Title: Peptidyl-prolyl cis-trans isomerase (ppiB) in Yersinia pestis

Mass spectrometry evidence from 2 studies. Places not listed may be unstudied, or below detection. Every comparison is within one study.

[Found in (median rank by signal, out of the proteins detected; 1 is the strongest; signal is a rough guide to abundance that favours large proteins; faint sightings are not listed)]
* flea proventriculus (Yersinia pestis with Xenopsylla cheopis)	#350 of 1300 (1 study)
* cultured cells	#1100 of 1600 (1 study)

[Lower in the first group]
* hdfR deletion vs wild type, grown at 37 °C — Yersinia pestis KIM10+ grown in LB broth at 37 °C to mid-exponential phase — 1.9-fold (n=5)